## TEF14 (Thylakoid lumenal protein) in Chlamydomonas reinhardtii [A8HY43]

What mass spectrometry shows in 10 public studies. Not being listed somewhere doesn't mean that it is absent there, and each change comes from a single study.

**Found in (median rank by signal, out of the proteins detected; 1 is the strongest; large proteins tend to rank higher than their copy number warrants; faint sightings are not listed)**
cultured cells  no. 240 of 1900 (9 studies, middle half 150 to 270)

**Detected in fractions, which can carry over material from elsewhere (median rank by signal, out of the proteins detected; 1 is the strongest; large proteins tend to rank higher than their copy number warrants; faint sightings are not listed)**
chloroplasts, thylakoid membranes  no. 82 of 380 (1 study)

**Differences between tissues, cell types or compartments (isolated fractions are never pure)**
chloroplast membrane fractions from Chlamydomonas reinhardtii cells | low-density membrane vs thylakoid membrane | 14× lower (n=2)